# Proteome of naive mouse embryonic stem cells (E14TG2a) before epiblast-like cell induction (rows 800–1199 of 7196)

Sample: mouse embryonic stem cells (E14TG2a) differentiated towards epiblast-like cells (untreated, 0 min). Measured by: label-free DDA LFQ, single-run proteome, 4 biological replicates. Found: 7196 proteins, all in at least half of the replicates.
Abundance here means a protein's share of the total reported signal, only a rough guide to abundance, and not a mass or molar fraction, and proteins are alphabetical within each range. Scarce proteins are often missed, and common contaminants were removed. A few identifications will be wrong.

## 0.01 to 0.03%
Abcf1, ATP-binding cassette sub-family F member 1
Acaa2, 3-ketoacyl-CoA thiolase, mitochondrial
Acad9, Complex I assembly factor ACAD9, mitochondrial
Aco1, Cytoplasmic aconitate hydratase
Acsf2, Medium-chain acyl-CoA ligase ACSF2, mitochondrial
Acss2, Acetyl-coenzyme A synthetase, cytoplasmic
Actr2, Actin-related protein 2
Acy1, Aminoacylase-1
Afg2a, ATPase family gene 2 protein homolog A
Agk, Acylglycerol kinase, mitochondrial
Ago2, Protein argonaute-2
Agps, Alkyldihydroxyacetonephosphate synthase, peroxisomal
Ahctf1, Protein ELYS
Aimp2, Aminoacyl tRNA synthase complex-interacting multifunctional protein 2
Aldh18a1, Delta-1-pyrroline-5-carboxylate synthase
Aldh1l1, Cytosolic 10-formyltetrahydrofolate dehydrogenase
Ankhd1, Ankyrin repeat and KH domain containing 1
Anln, Anillin
Anp32e, Acidic leucine-rich nuclear phosphoprotein 32 family member E
Anxa11, Annexin A11
Anxa6, Annexin A6
Anxa7, Annexin A7
Ap2m1, AP-2 complex subunit mu
Ap3b1, AP-3 complex subunit beta-1
Ap3d1, AP-3 complex subunit delta-1
Aprt, Adenine phosphoribosyltransferase
Aqr, RNA helicase aquarius
Arglu1, Arginine and glutamate-rich protein 1
Arhgap1, Rho GTPase-activating protein 1
Arid1a, AT-rich interactive domain-containing protein 1A
Arpc2, Actin-related protein 2/3 complex subunit 2
Arpc4, Actin-related protein 2/3 complex subunit 4
Ash2l, Set1/Ash2 histone methyltransferase complex subunit ASH2
Atad3a, ATPase family AAA domain-containing protein 3A
Atox1, Copper transport protein ATOX1
Atp1b1, Sodium/potassium-transporting ATPase subunit beta-1
Atp5f1d, ATP synthase F(1) complex subunit delta, mitochondrial
Atp5mc2/Atp5mc1/Atp5mc3, ATP synthase F(0) complex subunit C2, mitochondrial
Atp5mg, ATP synthase F(0) complex subunit g, mitochondrial
Atp5pf, ATP synthase peripheral stalk subunit F6, mitochondrial
Atp6v1c1, V-type proton ATPase subunit C 1
Atp6v1e1, V-type proton ATPase subunit E 1
Atrx, Transcriptional regulator ATRX
Bag6, Large proline-rich protein BAG6
Bcap31, B-cell receptor-associated protein 31
Bclaf1, Bcl-2-associated transcription factor 1
Bdh1, D-beta-hydroxybutyrate dehydrogenase, mitochondrial
Bhmt, Betaine--homocysteine S-methyltransferase 1
Blvrb, Flavin reductase (NADPH)
Bms1, BMS1 homolog, ribosome assembly protein (Yeast)
Brd4, Bromodomain-containing protein 4
Brix1, Ribosome biogenesis protein BRX1 homolog
Bsg, Basigin
Btf3l4, Transcription factor BTF3 homolog 4
Bzw2, eIF5-mimic protein 1
Capza1, F-actin-capping protein subunit alpha-1
Cbr1, Carbonyl reductase [NADPH] 1
Cbr3, Carbonyl reductase [NADPH] 3
Cbx1, Chromobox protein homolog 1
Cdc37, Hsp90 co-chaperone Cdc37
Cdc73, Parafibromin
Cdk11b, Cyclin-dependent kinase 11B
Cdk2, Cyclin-dependent kinase 2
Cebpz, CCAAT/enhancer-binding protein zeta
Celf1, CUGBP Elav-like family member 1
Chchd3, MICOS complex subunit Mic19
Cherp, Calcium homeostasis endoplasmic reticulum protein
Chordc1, Cysteine and histidine-rich domain-containing protein 1
Chtop, Chromatin target of PRMT1 protein
Ciapin1, Anamorsin
Clic1, Chloride intracellular channel protein 1
Clta, Clathrin light chain
Cluh, Clustered mitochondria protein homolog
Cops2, COP9 signalosome complex subunit 2
Cops3, COP9 signalosome complex subunit 3
Cops5, COP9 signalosome complex subunit 5
Coro1b, Coronin-1B
Cox5b, Cytochrome c oxidase subunit 5B, mitochondrial
Cpsf6, Cleavage and polyadenylation specificity factor subunit 6
Csnk2b, Casein kinase II subunit beta
Cstf3, Cleavage stimulation factor subunit 3
Ctr9, RNA polymerase-associated protein CTR9 homolog
Ctsd, Cathepsin D
Cttn, Src substrate cortactin
Cul1, Cullin-1
Cul3, Cullin-3
Cul5, Cullin-5
Cyb5b, Cytochrome b5 type B
Cyb5r3, NADH-cytochrome b5 reductase 3
Cyfip1, Cytoplasmic FMR1-interacting protein 1
Cyrib, CYFIP-related Rac1 interactor B
Dazap1, DAZ-associated protein 1
Dcps, m7GpppX diphosphatase
Dctn2, Dynactin subunit 2
Ddx19a, ATP-dependent RNA helicase DDX19A
Ddx23, Probable ATP-dependent RNA helicase DDX23
Ddx54, ATP-dependent RNA helicase DDX54
Dhfr, Dihydrofolate reductase
Dhx29, ATP-dependent RNA helicase DHX29
Dhx30, ATP-dependent RNA helicase DHX30
Dhx36, ATP-dependent DNA/RNA helicase DHX36
Diaph1, Protein diaphanous homolog 1
Dld, Dihydrolipoyl dehydrogenase, mitochondrial
Dlst, Dihydrolipoyllysine-residue succinyltransferase component of 2-oxoglutarate dehydrogenase complex, mitochondrial
Dmgdh, Dimethylglycine dehydrogenase, mitochondrial
Dnajc13, DnaJ heat shock protein family (Hsp40) member C13
Dnajc2, DnaJ homolog subfamily C member 2
Dppa5a, Developmental pluripotency-associated protein 5A
Drg1, Developmentally-regulated GTP-binding protein 1
Dync1li1, Cytoplasmic dynein 1 light intermediate chain 1
Dynll1, Dynein light chain 1, cytoplasmic
Ebna1bp2, Probable rRNA-processing protein EBP2
Echs1, Enoyl-CoA hydratase, mitochondrial
Edc4, Enhancer of mRNA-decapping protein 4
Edf1, Endothelial differentiation-related factor 1
Eed, Polycomb protein EED
Eif1, Eukaryotic translation initiation factor 1
Eif1ax, Eukaryotic translation initiation factor 1A, X-chromosomal
Eif2d, Eukaryotic translation initiation factor 2D
Eif3j2/Eif3j1, Eukaryotic translation initiation factor 3 subunit J-B
Eif3k, Eukaryotic translation initiation factor 3 subunit K
Eif4e, Eukaryotic translation initiation factor 4E
Eif6, Eukaryotic translation initiation factor 6
Elac2, Zinc phosphodiesterase ELAC protein 2
Elp2, Elongator complex protein 2
Elp3, Elongator complex protein 3
Eml4, Echinoderm microtubule-associated protein-like 4
Enah, Protein enabled homolog
Erp29, Endoplasmic reticulum resident protein 29
Esrrb, Steroid hormone receptor ERR2
Fam25a, Protein FAM25A
Fau, Ubiquitin-like FUBI-ribosomal protein eS30 fusion protein
Fermt2, Fermitin family homolog 2
Fkbp5, Peptidyl-prolyl cis-trans isomerase FKBP5
G6pdx, Glucose-6-phosphate 1-dehydrogenase X
Gar1, H/ACA ribonucleoprotein complex subunit 1
Gemin5, Gem-associated protein 5
Gldc, Glycine dehydrogenase (decarboxylating), mitochondrial
Glod4, Glyoxalase domain-containing protein 4
Glyr1, Cytokine-like nuclear factor N-PAC
Gm20431, Predicted gene 20431
Gps1, COP9 signalosome complex subunit 1
Gpx1, Glutathione peroxidase 1
Gpx4, Phospholipid hydroperoxide glutathione peroxidase GPX4
Grwd1, Glutamate-rich WD repeat-containing protein 1
Gss, Glutathione synthetase
Gstm2, Glutathione S-transferase Mu 2
Gtf2i, General transcription factor II-I
Hadhb, Trifunctional enzyme subunit beta, mitochondrial
Hebp1, Heme-binding protein 1
Herc4, Probable E3 ubiquitin-protein ligase HERC4
Hexb, Beta-hexosaminidase subunit beta
Hint1, Adenosine 5'-monophosphoramidase HINT1
Hmgn2, Non-histone chromosomal protein HMG-17
Hnrnpul1, Heterogeneous nuclear ribonucleoprotein U-like protein 1
Hsd17b12, Very-long-chain 3-oxoacyl-CoA reductase
Hsd17b4, Peroxisomal multifunctional enzyme type 2
Hspbap1, HSPB1-associated protein 1
Iars2, Isoleucine--tRNA ligase, mitochondrial
Idh3g, Isocitrate dehydrogenase [NAD] subunit gamma 1, mitochondrial
Idi1, Isopentenyl-diphosphate Delta-isomerase 1
Impa1, Inositol monophosphatase 1
Impact, Protein IMPACT
Ints3, Integrator complex subunit 3
Ipo4, Importin-4
Ipo9, Importin-9
Irf2bpl, Probable E3 ubiquitin-protein ligase IRF2BPL
Isyna1, Inositol-3-phosphate synthase 1
Itpa, Inosine triphosphate pyrophosphatase
Kdm1a, Lysine-specific histone demethylase 1A
Kdm3b, Lysine-specific demethylase 3B
Khdrbs1, KH domain-containing, RNA-binding, signal transduction-associated protein 1
Kif11, Kinesin-like protein KIF11
Kif3b, Kinesin-like protein KIF3B
Kifc1, Kinesin-like protein KIFC1
Kntc1, Kinetochore-associated protein 1
Larp1, La-related protein 1
Larp4, La ribonucleoprotein 4
Larp7, La-related protein 7
Lbr, Delta(14)-sterol reductase LBR
Lire1, LINE-1 retrotransposable element ORF1 protein
Lman1, Protein ERGIC-53
Lmnb2, Lamin-B2
Lrrc40, Leucine-rich repeat-containing protein 40
Lrrc47, Leucine-rich repeat-containing protein 47
Lta4h, Leukotriene A-4 hydrolase
Luc7l3, Luc7-like protein 3
Lyar, Cell growth-regulating nucleolar protein
Magoh, Protein mago nashi homolog
Map2k1, Dual specificity mitogen-activated protein kinase kinase 1
Mat2b, Methionine adenosyltransferase 2 subunit beta
Mdc1, Mediator of DNA damage checkpoint protein 1
Mlec, Malectin
Morc3, MORC family CW-type zinc finger protein 3
Mpi, Mannose-6-phosphate isomerase
Mrpl12, Large ribosomal subunit protein bL12m
Mrto4, mRNA turnover protein 4 homolog
Msto1, Protein misato homolog 1
Mt2, Metallothionein-2
Mtco2, Cytochrome c oxidase subunit 2
Myh10, Myosin-10
Myo10, Unconventional myosin-X
Myo1b, Unconventional myosin-Ib
Naa25, N-alpha-acetyltransferase 25, NatB auxiliary subunit
Nagk, N-acetyl-D-glucosamine kinase
Napa, Alpha-soluble NSF attachment protein
Ncapg, Non-SMC condensin I complex, subunit G
Nckap1, Nck-associated protein 1
Ndufa10, NADH dehydrogenase [ubiquinone] 1 alpha subcomplex subunit 10, mitochondrial
Ndufa4, Cytochrome c oxidase subunit NDUFA4
Ndufa9, NADH dehydrogenase [ubiquinone] 1 alpha subcomplex subunit 9, mitochondrial
Ndufs3, NADH dehydrogenase [ubiquinone] iron-sulfur protein 3, mitochondrial
Ndufv1, NADH dehydrogenase [ubiquinone] flavoprotein 1, mitochondrial
Nfatc2ip, NFATC2-interacting protein
Nifk, MKI67 FHA domain-interacting nucleolar phosphoprotein
Nip7, 60S ribosome subunit biogenesis protein NIP7 homolog
Nipsnap1, Protein NipSnap homolog 1
Nisch, Nischarin
Nit2, Omega-amidase NIT2
Noc2l, NOC2 like nucleolar associated transcriptional repressor
Nol6, Nucleolar protein 6
Nolc1, Nucleolar and coiled-body phosphoprotein 1
Nomo1, BOS complex subunit NOMO1
Nop14, Nucleolar protein 14
Npc2, NPC intracellular cholesterol transporter 2
Nqo1, NAD(P)H dehydrogenase [quinone] 1
Nrdc, Nardilysin
Nsd1, Histone-lysine N-methyltransferase, H3 lysine-36 specific
Nudt21, Cleavage and polyadenylation specificity factor subunit 5
Nup107, Nuclear pore complex protein Nup107
Nup160, Nuclear pore complex protein Nup160
Nup214, Nuclear pore complex protein Nup214
Nup50, Nuclear pore complex protein Nup50
Nup54, Nuclear pore complex protein Nup54
Nup62, Nuclear pore glycoprotein p62
Nvl, Nuclear valosin-containing protein-like
Nxf1, Nuclear RNA export factor 1
Oga, Protein O-GlcNAcase
Ogdhl, 2-oxoglutarate dehydrogenase-like, mitochondrial
Ostf1, Osteoclast-stimulating factor 1
Otub1, Ubiquitin thioesterase OTUB1
Pak2, Serine/threonine-protein kinase PAK 2
Pald1, Paladin
Papola, Poly(A) polymerase alpha
Pdap1, 28 kDa heat- and acid-stable phosphoprotein
Pds5b, Sister chromatid cohesion protein PDS5 homolog B
Pfdn2, Prefoldin subunit 2
Pfdn5, Prefoldin subunit 5
Pfdn6, Prefoldin subunit 6
Pgm2, Phosphopentomutase
Plec, Plectin
Plrg1, Pleiotropic regulator 1
Pml, Protein PML
Pmpca, Mitochondrial-processing peptidase subunit alpha
Pnn, Pinin
Pnp, Purine nucleoside phosphorylase
Pnpt1, Polyribonucleotide nucleotidyltransferase 1, mitochondrial
Pola1, DNA polymerase alpha catalytic subunit
Pold1, DNA polymerase delta catalytic subunit
Polr1a, DNA-directed RNA polymerase I subunit RPA1
Ppm1g, Protein phosphatase 1G
Ppp1r10, Serine/threonine-protein phosphatase 1 regulatory subunit 10
Ppp1r7, Protein phosphatase 1 regulatory subunit 7
Ppp2r2a, Serine/threonine-protein phosphatase 2A 55 kDa regulatory subunit B alpha isoform
Ppp2r5d, Serine/threonine-protein phosphatase 2A 56 kDa regulatory subunit
Ppp3cb, Serine/threonine-protein phosphatase 2B catalytic subunit beta isoform
Ppp4r3a, Serine/threonine-protein phosphatase 4 regulatory subunit 3A
Ppp5c, Serine/threonine-protein phosphatase 5
Ppp6r3, Serine/threonine-protein phosphatase 6 regulatory subunit 3
Ppwd1, Peptidylprolyl isomerase domain and WD repeat-containing protein 1
Prdx3, Thioredoxin-dependent peroxide reductase, mitochondrial
Prim2, DNA primase large subunit
Prpf3, U4/U6 small nuclear ribonucleoprotein Prp3
Prpf31, U4/U6 small nuclear ribonucleoprotein Prp31
Prpf4, U4/U6 small nuclear ribonucleoprotein Prp4
Prpf40a, Pre-mRNA-processing factor 40 homolog A
Prps1, Ribose-phosphate pyrophosphokinase 1
Prpsap1, Phosphoribosyl pyrophosphate synthase-associated protein 1
Psmb2, Proteasome subunit beta type-2
Psmb3, Proteasome subunit beta type-3
Psmd5, 26S proteasome non-ATPase regulatory subunit 5
Psmd8, 26S proteasome non-ATPase regulatory subunit 8
Psme1, Proteasome activator complex subunit 1
Psme3, Proteasome activator complex subunit 3
Psme4, Proteasome activator complex subunit 4
Pycard, Apoptosis-associated speck-like protein containing a CARD
Pycr2, Pyrroline-5-carboxylate reductase 2
Qdpr, Dihydropteridine reductase
Rab4a, Ras-related protein Rab-4A
Rab6a, Ras-related protein Rab-6A
Rae1, mRNA export factor
Rbm28, RNA-binding protein 28
Rbm3, RNA-binding protein 3
Rdx, Radixin
Rfc2, Replication factor C subunit 2
Rfc3, Replication factor C subunit 3
Rfc4, Replication factor C subunit 4
Rfc5, Replication factor C subunit 5
Rnmt, mRNA cap guanine-N(7) methyltransferase
Rpa3, Replication protein A 14 kDa subunit
Rpl29, Large ribosomal subunit protein eL29
Rps27a, Ubiquitin-ribosomal protein eS31 fusion protein
Rrbp1, Ribosome-binding protein 1
Rrs1, Ribosome biogenesis regulatory protein homolog
RTRAF, RNA transcription, translation and transport factor protein
Rttn, Rotatin
Sall4, Sal-like protein 4
Sap18, Histone deacetylase complex subunit SAP18
Sart1, U4/U6.U5 tri-snRNP-associated protein 1
Scai, Protein SCAI
Sdhb, Succinate dehydrogenase [ubiquinone] iron-sulfur subunit, mitochondrial
Sec13, Protein SEC13 homolog
Serpinh1, Serpin H1
Sf1, Splicing factor 1
Sf3a2, Splicing factor 3A subunit 2
Sgpl1, Sphingosine-1-phosphate lyase 1
Skic8, Superkiller complex protein 8
Skt, Sickle tail protein
Slc12a7, Solute carrier family 12 member 7
Slc25a1, Tricarboxylate transport protein, mitochondrial
Slc25a20, Mitochondrial carnitine/acylcarnitine carrier protein
Smarcd1, SWI/SNF-related matrix-associated actin-dependent regulator of chromatin subfamily D member 1
Smchd1, Structural maintenance of chromosomes flexible hinge domain-containing protein 1
Snrnp40, U5 small nuclear ribonucleoprotein 40 kDa protein
Snrpa1, U2 small nuclear ribonucleoprotein A'
Snrpc, U1 small nuclear ribonucleoprotein C
Son, Protein SON
Spg7, Mitochondrial inner membrane m-AAA protease component paraplegin
Srp68, Signal recognition particle subunit SRP68
Srp72, Signal recognition particle subunit SRP72
Srrm2, Serine/arginine repetitive matrix protein 2
Stmn1, Stathmin
Sub1, Activated RNA polymerase II transcriptional coactivator p15
Suclg1, Succinate--CoA ligase [ADP/GDP-forming] subunit alpha, mitochondrial
Supt6h, Transcription elongation factor SPT6
Suz12, Polycomb protein Suz12
Sympk, Symplekin
Tagln2, Transgelin-2
Tbl3, Transducin beta-like protein 3
Tcea1, Transcription elongation factor A protein 1
Tecr, Very-long-chain enoyl-CoA reductase
Thoc2, THO complex subunit 2
Thumpd1, THUMP domain-containing protein 1
Timm13, Mitochondrial import inner membrane translocase subunit Tim13
Tmed10, Transmembrane emp24 domain-containing protein 10
Tnpo3, Transportin-3
Tomm34, Mitochondrial import receptor subunit TOM34
Tomm40, Mitochondrial import receptor subunit TOM40 homolog
Tpd52, Tumor protein D52
Tra2b, Transformer-2 protein homolog beta
Trim24, Transcription intermediary factor 1-alpha
Trim25, E3 ubiquitin/ISG15 ligase TRIM25
Trim71, E3 ubiquitin-protein ligase TRIM71
Trnt1, CCA tRNA nucleotidyltransferase 1, mitochondrial
Tsr1, Pre-rRNA-processing protein TSR1 homolog
Ttll12, Tubulin--tyrosine ligase-like protein 12
Tuba3a, Tubulin alpha-3 chain
Tuba4a, Tubulin alpha-4A chain
Tubb6, Tubulin beta-6 chain
Twf1, Twinfilin-1
Twf2, Twinfilin-2
Txndc5, Thioredoxin domain-containing protein 5
U2surp, U2 snRNP-associated SURP motif-containing protein
Uap1l1, UDP-N-acetylhexosamine pyrophosphorylase-like protein 1
Ubap2, Ubiquitin-associated protein 2
Ubap2l, Ubiquitin-associated protein 2-like
Ube2c, Ubiquitin-conjugating enzyme E2 C
Ube2k, Ubiquitin-conjugating enzyme E2 K
Ube4b, Ubiquitin conjugation factor E4 B
Ubxn1, UBX domain-containing protein 1
Uchl3/Uchl4, Ubiquitin carboxyl-terminal hydrolase isozyme L3
Uchl5, Ubiquitin carboxyl-terminal hydrolase isozyme L5
Ugdh, UDP-glucose 6-dehydrogenase
Uqcrb, Cytochrome b-c1 complex subunit 7
Uqcrfs1, Cytochrome b-c1 complex subunit Rieske, mitochondrial
Urb1, Nucleolar pre-ribosomal-associated protein 1
Uso1, General vesicular transport factor p115
Usp10, Ubiquitin carboxyl-terminal hydrolase 10
Utp14a, U3 small nucleolar RNA-associated protein 14 homolog A
Utp15, U3 small nucleolar RNA-associated protein 15 homolog
Vapa, Vesicle-associated membrane protein-associated protein A
Vbp1, Prefoldin subunit 3
Vrk1, Serine/threonine-protein kinase VRK1
Wapl, Wings apart-like protein homolog
Wars1, Tryptophan--tRNA ligase, cytoplasmic
Wdr18, WD repeat-containing protein 18
Wdr3, WD repeat-containing protein 3
Wdr36, WD repeat domain 36
Wdr43, WD repeat-containing protein 43
Wdr5, WD repeat-containing protein 5
Wdr75, WD repeat-containing protein 75
Wdr82, WD repeat-containing protein 82
Xrcc5, X-ray repair cross-complementing protein 5
Xrcc6, X-ray repair cross-complementing protein 6
Ythdf2, YTH domain-containing family protein 2
Zc3h15, Zinc finger CCCH domain-containing protein 15
Zfp1005, Zinc finger protein 1005
Zfr, Zinc finger RNA-binding protein
Znf207, BUB3-interacting and GLEBS motif-containing protein ZNF207
Znf638, Zinc finger protein 638